## rde-4, RNA interference promoting factor in Caenorhabditis elegans [G5EBF5]

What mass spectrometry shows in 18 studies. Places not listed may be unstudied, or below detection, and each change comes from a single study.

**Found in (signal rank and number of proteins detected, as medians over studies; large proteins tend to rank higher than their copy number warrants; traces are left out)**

* young adult | no. 850 of 4900 (1 study)
* embryo | no. 900 of 1900 (1 study)
* whole animal | no. 2100 of 5000 (3 studies, 1900 to 2300)
* whole organism | no. 2200 of 4100 (6 studies, 1400 to 2400)
* gonad | no. 1800 of 2700 (1 study)
* whole body | no. 2500 of 5100 (4 studies, 2100 to 2600)

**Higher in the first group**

* whole L1 larvae of Caenorhabditis elegans | lin-52(n771) mutant vs wild type, both UV-B irradiated (60 mJ/cm2, 6 h) | 1.6× (n=5)

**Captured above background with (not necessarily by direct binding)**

* streptavidin pull-downs of biotinylated proteins from whole Caenorhabditis elegans animals | DAF-16::TurboID pull-down vs control line pull-down, wild-type background | 290× (n=3)
* streptavidin pull-downs of biotinylated proteins from whole Caenorhabditis elegans animals | DAF-16::TurboID pull-down in daf-2(e1370) vs control line pull-down | 280× (n=3)